VIT_00s0252g00070 (Eukaryotic translation initiation factor 3 subunit E), Vitis vinifera

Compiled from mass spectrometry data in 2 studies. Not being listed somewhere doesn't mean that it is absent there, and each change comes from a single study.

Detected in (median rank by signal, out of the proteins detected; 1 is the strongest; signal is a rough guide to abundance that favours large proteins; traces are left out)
- berry skin (Vitis vinifera with Vitis berlandieri with Vitis riparia) [no. 460 of 1000 (1 study)]
- berry skin (Vitis vinifera with Vitis labrusca) [no. 460 of 820 (1 study)]
- berry skin [no. 520 of 1000 (1 study)]
- leaf petiole (Vitis vinifera with Grapevine red blotch virus) [no. 1200 of 4000 (1 study)]
- leaf petiole [no. 1300 of 3900 (1 study)]
- leaf (Vitis vinifera with Grapevine red blotch virus) [no. 1600 of 3000 (1 study)]
- leaf [no. 1800 of 2900 (1 study)]